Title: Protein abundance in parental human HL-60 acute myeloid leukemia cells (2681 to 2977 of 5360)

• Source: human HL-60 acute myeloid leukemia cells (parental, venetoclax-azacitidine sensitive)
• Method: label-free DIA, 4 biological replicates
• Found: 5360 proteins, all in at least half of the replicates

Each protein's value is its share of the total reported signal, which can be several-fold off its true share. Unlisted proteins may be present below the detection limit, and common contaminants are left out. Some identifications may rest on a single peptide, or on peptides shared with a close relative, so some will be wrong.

• MAX, Protein max; 20 ppm
• CREB1, Cyclic AMP-responsive element-binding protein 1; 20 ppm
• POFUT2, GDP-fucose protein O-fucosyltransferase 2; 20 ppm
• TMX4, Thioredoxin-related transmembrane protein 4; 20 ppm
• CEP250, Centrosome-associated protein CEP250; 20 ppm
• CPVL, Probable serine carboxypeptidase CPVL; 20 ppm
• ASAH1, Acid ceramidase; 20 ppm
• TUBB4A, Tubulin beta-4A chain; 20 ppm
• SERPINB1, Leukocyte elastase inhibitor; 20 ppm
• ZFPL1, Zinc finger protein-like 1; 20 ppm
• NDUFB6, NADH dehydrogenase [ubiquinone] 1 beta subcomplex subunit 6; 20 ppm
• FAM20B, Glycosaminoglycan xylosylkinase; 20 ppm
• PSMC5, 26S proteasome regulatory subunit 8; 20 ppm
• DTD1, D-aminoacyl-tRNA deacylase 1; 20 ppm
• DFFA, DNA fragmentation factor subunit alpha; 20 ppm
• SET, Protein SET; 20 ppm
• ATXN2L, Ataxin-2-like protein; 20 ppm
• RANBP6, Ran-binding protein 6; 20 ppm
• HNRNPH3, Heterogeneous nuclear ribonucleoprotein H3; 20 ppm
• ELP6, Elongator complex protein 6; 19 ppm
• ERGIC2, Endoplasmic reticulum-Golgi intermediate compartment protein 2; 19 ppm
• CCDC88A, Girdin; 19 ppm
• ATAD2, ATPase family AAA domain-containing protein 2; 19 ppm
• TSG101, Tumor susceptibility gene 101 protein; 19 ppm
• COQ5, 2-methoxy-6-polyprenyl-1,4-benzoquinol methylase, mitochondrial; 19 ppm
• USP14, Ubiquitin carboxyl-terminal hydrolase 14; 19 ppm
• TRAPPC8, Trafficking protein particle complex subunit 8; 19 ppm
• KRT8, Keratin, type II cytoskeletal 8; 19 ppm
• RMND5A, E3 ubiquitin-protein transferase RMND5A; 19 ppm
• DBT, Lipoamide acyltransferase component of branched-chain alpha-keto acid dehydrogenase complex, mitochondrial; 19 ppm
• CCNB2, G2/mitotic-specific cyclin-B2; 19 ppm
• RIOK2, Serine/threonine-protein kinase RIO2; 19 ppm
• ANKRD52, Serine/threonine-protein phosphatase 6 regulatory ankyrin repeat subunit C; 19 ppm
• ELMOD2, ELMO domain-containing protein 2; 19 ppm
• COMMD7, COMM domain-containing protein 7; 19 ppm
• RILPL2, RILP-like protein 2; 19 ppm
• ECI2, Enoyl-CoA delta isomerase 2; 19 ppm
• PABPC1, Polyadenylate-binding protein 1; 19 ppm
• YTHDF3, YTH domain-containing family protein 3; 19 ppm
• OVCA2, Esterase OVCA2; 19 ppm
• ACD, Adrenocortical dysplasia protein homolog; 19 ppm
• GTPBP10, GTP-binding protein 10; 19 ppm
• RHEX, Regulator of hemoglobinization and erythroid cell expansion protein; 19 ppm
• DNAJC11, DnaJ homolog subfamily C member 11; 19 ppm
• GUSB, Beta-glucuronidase; 19 ppm
• SLC27A4, Long-chain fatty acid transport protein 4; 19 ppm
• DNAAF10, Dynein axonemal assembly factor 10; 19 ppm
• NDUFA3, NADH dehydrogenase [ubiquinone] 1 alpha subcomplex subunit 3; 19 ppm
• RD3, Protein RD3; 19 ppm
• MRPS21, Small ribosomal subunit protein bS21m; 19 ppm
• ENDOD1, Endonuclease domain-containing 1 protein; 19 ppm
• CHAC2, Glutathione-specific gamma-glutamylcyclotransferase 2; 19 ppm
• COA6, Cytochrome c oxidase assembly factor 6 homolog; 19 ppm
• RSBN1L, Lysine-specific demethylase RSBN1L; 19 ppm
• FAM50A, Protein FAM50A; 19 ppm
• TSEN34, tRNA-splicing endonuclease subunit Sen34; 19 ppm
• PIP4K2C, Phosphatidylinositol 5-phosphate 4-kinase type-2 gamma; 19 ppm
• RIMOC1, RAB7A-interacting MON1-CCZ1 complex subunit 1; 19 ppm
• PPCS, Phosphopantothenate--cysteine ligase; 19 ppm
• ACBD6, Acyl-CoA-binding domain-containing protein 6; 19 ppm
• IKBKG, NF-kappa-B essential modulator; 19 ppm
• ZC3H7A, Zinc finger CCCH domain-containing protein 7A; 19 ppm
• UBA6, Ubiquitin-like modifier-activating enzyme 6; 19 ppm
• DHX29, ATP-dependent RNA helicase DHX29; 19 ppm
• RAB18, Ras-related protein Rab-18; 19 ppm
• SH3KBP1, SH3 domain-containing kinase-binding protein 1; 19 ppm
• SSU72, RNA polymerase II subunit A C-terminal domain phosphatase SSU72; 19 ppm
• DDX59, Probable ATP-dependent RNA helicase DDX59; 19 ppm
• MOCS3, Adenylyltransferase and sulfurtransferase MOCS3; 19 ppm
• PDE6D, Retinal rod rhodopsin-sensitive cGMP 3',5'-cyclic phosphodiesterase subunit delta; 19 ppm
• ATF7IP, Activating transcription factor 7-interacting protein 1; 19 ppm
• ATAD2B, ATPase family AAA domain-containing protein 2B; 19 ppm
• BLOC1S4, Biogenesis of lysosome-related organelles complex 1 subunit 4; 19 ppm
• POLR2M, DNA-directed RNA polymerase II subunit GRINL1A, isoforms 4/5; 19 ppm
• SMG5, Nonsense-mediated mRNA decay factor SMG5; 19 ppm
• STX8, Syntaxin-8; 19 ppm
• SATB1, DNA-binding protein SATB1; 19 ppm
• FHIP2A, FHF complex subunit HOOK interacting protein 2A; 19 ppm
• CD55, Complement decay-accelerating factor; 19 ppm
• RPL37, Large ribosomal subunit protein eL37; 19 ppm
• CDCA7L, Cell division cycle-associated 7-like protein; 19 ppm
• SMIM20, Small integral membrane protein 20; 19 ppm
• SEC24A, Protein transport protein Sec24A; 19 ppm
• HPS6, BLOC-2 complex member HPS6; 19 ppm
• BIN2, Bridging integrator 2; 19 ppm
• MNAT1, CDK-activating kinase assembly factor MAT1; 19 ppm
• ACTR10, Actin-related protein 10; 18 ppm
• MAP7D3, MAP7 domain-containing protein 3; 18 ppm
• PIKFYVE, 1-phosphatidylinositol 3-phosphate 5-kinase; 18 ppm
• MRPL21, Large ribosomal subunit protein bL21m; 18 ppm
• NDUFA7, NADH dehydrogenase [ubiquinone] 1 alpha subcomplex subunit 7; 18 ppm
• RAB33A, Ras-related protein Rab-33A; 18 ppm
• HDGFL2, Hepatoma-derived growth factor-related protein 2; 18 ppm
• RALBP1, RalA-binding protein 1; 18 ppm
• COG8, Conserved oligomeric Golgi complex subunit 8; 18 ppm
• IRAK1, Interleukin-1 receptor-associated kinase 1; 18 ppm
• ZEB2, Zinc finger E-box-binding homeobox 2; 18 ppm
• KIF22, Kinesin-like protein KIF22; 18 ppm
• TRMT112, Multifunctional methyltransferase subunit TRM112-like protein; 18 ppm
• PRKAG1, 5'-AMP-activated protein kinase subunit gamma-1; 18 ppm
• RBBP9, Serine hydrolase RBBP9; 18 ppm
• UNG, Uracil-DNA glycosylase; 18 ppm
• SPC24, Kinetochore protein Spc24; 18 ppm
• SQOR, Sulfide:quinone oxidoreductase, mitochondrial; 18 ppm
• STK11IP, Serine/threonine-protein kinase 11-interacting protein; 18 ppm
• ADAT2, tRNA-specific adenosine deaminase 2; 18 ppm
• WASHC5, WASH complex subunit 5; 18 ppm
• FSAF1, 40S small subunit processome assembly factor 1; 18 ppm
• TARS1, Threonine--tRNA ligase 1, cytoplasmic; 18 ppm
• TGS1, Trimethylguanosine synthase; 18 ppm
• BCS1L, Mitochondrial chaperone BCS1; 18 ppm
• RIGI, Antiviral innate immune response receptor RIG-I; 18 ppm
• ZNF768, Zinc finger protein 768; 18 ppm
• ERAP2, Endoplasmic reticulum aminopeptidase 2; 18 ppm
• TMEM123, Porimin; 18 ppm
• SPDL1, Protein Spindly; 18 ppm
• SMC2, Structural maintenance of chromosomes protein 2; 18 ppm
• TRIM21, E3 ubiquitin-protein ligase TRIM21; 18 ppm
• NCKAP1L, Nck-associated protein 1-like; 18 ppm
• CDYL, Chromodomain Y-like protein; 18 ppm
• PRAM1, PML-RARA-regulated adapter molecule 1; 18 ppm
• USP4, Ubiquitin carboxyl-terminal hydrolase 4; 18 ppm
• ISCU, Iron-sulfur cluster assembly enzyme ISCU; 18 ppm
• PALM2AKAP2, PALM2-AKAP2 fusion protein; 18 ppm
• PTCD1, Pentatricopeptide repeat-containing protein 1, mitochondrial; 18 ppm
• ATAD3B, ATPase family AAA domain-containing protein 3B; 18 ppm
• MFSD1, Lysosomal dipeptide transporter MFSD1; 18 ppm
• NOA1, Nitric oxide-associated protein 1; 18 ppm
• CD99, CD99 antigen; 18 ppm
• PTRHD1, Putative peptidyl-tRNA hydrolase PTRHD1; 18 ppm
• CLGN, Calmegin; 18 ppm
• CENPC, Centromere protein C; 18 ppm
• YEATS4, YEATS domain-containing protein 4; 18 ppm
• ARMC1, Armadillo repeat-containing protein 1; 18 ppm
• NDUFB7, NADH dehydrogenase [ubiquinone] 1 beta subcomplex subunit 7; 18 ppm
• DIS3L, DIS3-like exonuclease 1; 17 ppm
• PAIP1, Polyadenylate-binding protein-interacting protein 1; 17 ppm
• DOCK11, Dedicator of cytokinesis protein 11; 17 ppm
• LRRC58, Leucine-rich repeat-containing protein 58; 17 ppm
• MYADM, Myeloid-associated differentiation marker; 17 ppm
• BUB1B, Mitotic checkpoint serine/threonine-protein kinase BUB1 beta; 17 ppm
• SUCLG2, Succinate--CoA ligase [GDP-forming] subunit beta, mitochondrial; 17 ppm
• CRBN, Protein cereblon; 17 ppm
• RAD54L2, Helicase ARIP4; 17 ppm
• MEN1, Menin; 17 ppm
• TAP1, Antigen peptide transporter 1; 17 ppm
• PAAF1, Proteasomal ATPase-associated factor 1; 17 ppm
• GSK3B, Glycogen synthase kinase-3 beta; 17 ppm
• NIPSNAP2, Protein NipSnap homolog 2; 17 ppm
• NMI, N-myc-interactor; 17 ppm
• ST14, Suppressor of tumorigenicity 14 protein; 17 ppm
• UBE3C, Ubiquitin-protein ligase E3C; 17 ppm
• MIS18BP1, Mis18-binding protein 1; 17 ppm
• PHF2, Lysine-specific demethylase PHF2; 17 ppm
• GLA, Alpha-galactosidase A; 17 ppm
• RAMAC, RNA guanine-N7 methyltransferase activating subunit; 17 ppm
• ISG20L2, Interferon-stimulated 20 kDa exonuclease-like 2; 17 ppm
• TRIM22, E3 ubiquitin-protein ligase TRIM22; 17 ppm
• MIEN1, Migration and invasion enhancer 1; 17 ppm
• FECH, Ferrochelatase, mitochondrial; 17 ppm
• ATRX, Transcriptional regulator ATRX; 17 ppm
• SELENOH, Selenoprotein H; 17 ppm
• BCL2, Apoptosis regulator Bcl-2; 17 ppm
• CHCHD5, Coiled-coil-helix-coiled-coil-helix domain-containing protein 5; 17 ppm
• CCDC18, Coiled-coil domain-containing protein 18; 17 ppm
• CHMP5, Charged multivesicular body protein 5; 17 ppm
• ACOT13, Acyl-coenzyme A thioesterase 13; 17 ppm
• GYG1, Glycogenin-1; 17 ppm
• FIGNL1, Fidgetin-like protein 1; 17 ppm
• RIOK3, Serine/threonine-protein kinase RIO3; 17 ppm
• ALG11, GDP-Man:Man(3)GlcNAc(2)-PP-Dol alpha-1,2-mannosyltransferase; 17 ppm
• MRPS24, Small ribosomal subunit protein uS3m; 17 ppm
• ALG5, Dolichyl-phosphate beta-glucosyltransferase; 17 ppm
• FBXO22, F-box only protein 22; 17 ppm
• PNPLA6, Patatin-like phospholipase domain-containing protein 6; 17 ppm
• RBMXL1, RNA binding motif protein, X-linked-like-1; 17 ppm
• SLC39A8, Metal cation symporter ZIP8; 17 ppm
• RAF1, RAF proto-oncogene serine/threonine-protein kinase; 17 ppm
• TNKS1BP1, 182 kDa tankyrase-1-binding protein; 17 ppm
• ZBTB11, Zinc finger and BTB domain-containing protein 11; 17 ppm
• REEP5, Receptor expression-enhancing protein 5; 17 ppm
• TBC1D10B, TBC1 domain family member 10B; 17 ppm
• TEX30, Testis-expressed protein 30; 17 ppm
• ETFDH, Electron transfer flavoprotein-ubiquinone oxidoreductase, mitochondrial; 17 ppm
• ZFC3H1, Zinc finger C3H1 domain-containing protein; 17 ppm
• ELOA, Elongin-A; 17 ppm
• PCYT1A, Choline-phosphate cytidylyltransferase A; 17 ppm
• MRGBP, MRG/MORF4L-binding protein; 17 ppm
• CST7, Cystatin-F; 17 ppm
• RBM34, RNA-binding protein 34; 17 ppm
• GTF2H2/GTF2H2C, General transcription factor IIH subunit 2; 17 ppm
• MTRR, Methionine synthase reductase; 17 ppm
• CETN2, Centrin-2; 17 ppm
• SFXN2, Sideroflexin-2; 17 ppm
• CLK2, Dual specificity protein kinase CLK2; 17 ppm
• HPCAL1, Hippocalcin-like protein 1; 17 ppm
• C1orf174, UPF0688 protein C1orf174; 17 ppm
• PES1, Pescadillo homolog; 17 ppm
• MEAK7, MTOR-associated protein MEAK7; 17 ppm
• HS2ST1, Heparan sulfate 2-O-sulfotransferase 1; 17 ppm
• METTL14, N(6)-adenosine-methyltransferase non-catalytic subunit METTL14; 17 ppm
• ICMT, Protein-S-isoprenylcysteine O-methyltransferase; 17 ppm
• FBXO30, F-box only protein 30; 17 ppm
• PLA2G4A, Cytosolic phospholipase A2; 16 ppm
• LRSAM1, E3 ubiquitin-protein ligase LRSAM1; 16 ppm
• COLGALT2, Procollagen galactosyltransferase 2; 16 ppm
• ANXA4, Annexin A4; 16 ppm
• STX10, Syntaxin-10; 16 ppm
• FLYWCH2, FLYWCH family member 2; 16 ppm
• ERAP1, Endoplasmic reticulum aminopeptidase 1; 16 ppm
• ATP6V1D, V-type proton ATPase subunit D; 16 ppm
• CFDP1, Craniofacial development protein 1; 16 ppm
• LIG4, DNA ligase 4; 16 ppm
• PIK3R2, Phosphatidylinositol 3-kinase regulatory subunit beta; 16 ppm
• GCLM, Glutamate--cysteine ligase regulatory subunit; 16 ppm
• YIPF4, Protein YIPF4; 16 ppm
• RRBP1, Ribosome-binding protein 1; 16 ppm
• MED16, Mediator of RNA polymerase II transcription subunit 16; 16 ppm
• PRPF38B, Pre-mRNA-splicing factor 38B; 16 ppm
• PRMT6, Protein arginine N-methyltransferase 6; 16 ppm
• GMNN, Geminin; 16 ppm
• EEF1AKMT1, EEF1A lysine methyltransferase 1; 16 ppm
• TAF4, Transcription initiation factor TFIID subunit 4; 16 ppm
• NSUN4, 5-cytosine rRNA methyltransferase NSUN4; 16 ppm
• LIPA, Lysosomal acid lipase/cholesteryl ester hydrolase; 16 ppm
• RAVER2, Ribonucleoprotein PTB-binding 2; 16 ppm
• IFI35, Interferon-induced 35 kDa protein; 16 ppm
• NDUFB8, NADH dehydrogenase [ubiquinone] 1 beta subcomplex subunit 8, mitochondrial; 16 ppm
• RPN2, Dolichyl-diphosphooligosaccharide--protein glycosyltransferase subunit 2; 16 ppm
• MRPS14, Small ribosomal subunit protein uS14m; 16 ppm
• NDUFC2, NADH dehydrogenase [ubiquinone] 1 subunit C2; 16 ppm
• MORF4L2, Mortality factor 4-like protein 2; 16 ppm
• CCNK, Cyclin-K; 16 ppm
• NXF3, Nuclear RNA export factor 3; 16 ppm
• GOPC, Golgi-associated PDZ and coiled-coil motif-containing protein; 16 ppm
• MRC2, C-type mannose receptor 2; 16 ppm
• PTDSS2, Phosphatidylserine synthase 2; 16 ppm
• SLC16A1, Monocarboxylate transporter 1; 16 ppm
• F11R, Junctional adhesion molecule A; 16 ppm
• DNTTIP1, Deoxynucleotidyltransferase terminal-interacting protein 1; 16 ppm
• CYB5A, Cytochrome b5; 16 ppm
• RAD9A, Cell cycle checkpoint control protein RAD9A; 16 ppm
• HSBP1, Heat shock factor-binding protein 1; 16 ppm
• ALDH1L1, Cytosolic 10-formyltetrahydrofolate dehydrogenase; 16 ppm
• IMPA2, Inositol monophosphatase 2; 16 ppm
• MT-ND1, NADH-ubiquinone oxidoreductase chain 1; 16 ppm
• PI4KB, Phosphatidylinositol 4-kinase beta; 16 ppm
• POLR3K, DNA-directed RNA polymerase III subunit RPC10; 16 ppm
• SLC38A2, Sodium-coupled neutral amino acid symporter 2; 16 ppm
• PARN, Poly(A)-specific ribonuclease PARN; 16 ppm
• LYRM4, LYR motif-containing protein 4; 16 ppm
• HLTF, Helicase-like transcription factor; 16 ppm
• RNPC3, RNA-binding region-containing protein 3; 16 ppm
• SAP130, Histone deacetylase complex subunit SAP130; 16 ppm
• WDR89, WD repeat-containing protein 89; 16 ppm
• BCL10, B-cell lymphoma/leukemia 10; 16 ppm
• NFRKB, Nuclear factor related to kappa-B-binding protein; 16 ppm
• PKM, Pyruvate kinase PKM; 16 ppm
• CLCC1, Chloride channel CLIC-like protein 1; 16 ppm
• TFG, Protein TFG; 16 ppm
• GPN1, GPN-loop GTPase 1; 16 ppm
• PRDM10, PR domain zinc finger protein 10; 16 ppm
• USP8, Ubiquitin carboxyl-terminal hydrolase 8; 16 ppm
• AP3M2, AP-3 complex subunit mu-2; 16 ppm
• CTSB, Cathepsin B; 16 ppm
• FOCAD, Focadhesin; 16 ppm
• DHX57, Putative ATP-dependent RNA helicase DHX57; 16 ppm
• FNDC3B, Fibronectin type III domain-containing protein 3B; 16 ppm
• EIF2B3, Translation initiation factor eIF2B subunit gamma; 16 ppm
• MLH1, DNA mismatch repair protein Mlh1; 16 ppm
• PLGRKT, Plasminogen receptor (KT); 16 ppm
• OPA3, Optic atrophy 3 protein; 16 ppm
• KDM3B, Lysine-specific demethylase 3B; 16 ppm
• WDR83, WD repeat domain-containing protein 83; 16 ppm
• ANKRD13A, Ankyrin repeat domain-containing protein 13A; 16 ppm
• ZNF148, Zinc finger protein 148; 16 ppm
• RMDN3, Regulator of microtubule dynamics protein 3; 16 ppm
• MRPS10, Small ribosomal subunit protein uS10m; 16 ppm
• CRYBG1, Beta/gamma crystallin domain-containing protein 1; 16 ppm
• NUDCD1, NudC domain-containing protein 1; 16 ppm
• NSMCE3, Non-structural maintenance of chromosomes element 3 homolog; 15 ppm
• INO80E, INO80 complex subunit E; 15 ppm
• CNIH4, Protein cornichon homolog 4; 15 ppm
• CDCA5, Sororin; 15 ppm
• NCOR2, Nuclear receptor corepressor 2; 15 ppm
• PIGU, GPI-anchor transamidase component PIGU; 15 ppm
• GPAA1, GPI-anchor transamidase component GPAA1; 15 ppm
• ZNF787, Zinc finger protein 787; 15 ppm
• AP2A2, AP-2 complex subunit alpha-2; 15 ppm
• INTS3, Integrator complex subunit 3; 15 ppm
• PEX3, Peroxisomal biogenesis factor 3; 15 ppm
• TOP3A, DNA topoisomerase 3-alpha; 15 ppm
• CRIPT, Cysteine-rich PDZ-binding protein; 15 ppm
• RNF220, E3 ubiquitin-protein ligase RNF220; 15 ppm
• SCARB1, Scavenger receptor class B member 1; 15 ppm
• CDC34, Ubiquitin-conjugating enzyme E2 R1; 15 ppm
• TIMM17A, Mitochondrial import inner membrane translocase subunit Tim17-A; 15 ppm